Neurospora crassa RRM domain-containing protein (NCU03990)

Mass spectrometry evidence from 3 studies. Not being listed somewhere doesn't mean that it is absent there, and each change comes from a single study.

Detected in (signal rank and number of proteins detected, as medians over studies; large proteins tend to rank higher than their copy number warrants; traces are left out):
- cultured cells; #740 of 3200 (2 studies, 700 to 780)
- conidia; #1300 of 3600 (1 study)
- mycelium; #1500 of 3600 (1 study)